== Gm5093 (Predicted gene 5093) in Mus musculus ==

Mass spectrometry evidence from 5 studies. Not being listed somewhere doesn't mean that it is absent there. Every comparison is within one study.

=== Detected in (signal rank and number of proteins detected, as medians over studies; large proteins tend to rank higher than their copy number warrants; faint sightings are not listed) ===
kidney (Mus musculus with Mouse kidney parvovirus)  #460 of 2100 (1 study)
mixed forebrain culture  #910 of 3300 (1 study)
lymph node T cells  #4700 of 7000 (1 study)

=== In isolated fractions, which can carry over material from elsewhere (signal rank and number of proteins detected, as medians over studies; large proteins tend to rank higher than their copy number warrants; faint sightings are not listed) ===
pancreas, soluble fraction  #490 of 4000 (1 study)
B16-F10 cells, extracellular vesicles  #320 of 1300 (1 study)